## PPP1R12B – Protein phosphatase 1 regulatory subunit, Sus scrofa

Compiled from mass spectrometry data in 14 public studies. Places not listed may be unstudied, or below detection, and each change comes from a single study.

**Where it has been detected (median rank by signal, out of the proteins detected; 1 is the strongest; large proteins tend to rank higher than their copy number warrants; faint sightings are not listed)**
right ventricle  #1100 of 5000 (1 study)
left ventricle  #1100 of 5000 (1 study)
heart left ventricle  #790 of 2400 (2 studies, 600 to 980)
longissimus dorsi muscle  #1200 of 5100 (1 study)
skeletal muscle  #480 of 780 (1 study)
left atrium  #1400 of 5200 (1 study)
right atrium  #1400 of 5200 (1 study)
artery  #930 of 2100 (1 study)
lung  #1400 of 4600 (1 study)
heart  #1100 of 2400 (1 study)
lung  #2100 of 4200 (2 studies, 570 to 3600)
skeletal muscle  #1900 of 3000 (1 study)
lung lower lobe  #2100 of 3200 (1 study)
endometrium  #2900 of 5100 (1 study)
cerebral cortex  #3100 of 4600 (1 study)
caudate nucleus  #3500 of 5100 (1 study)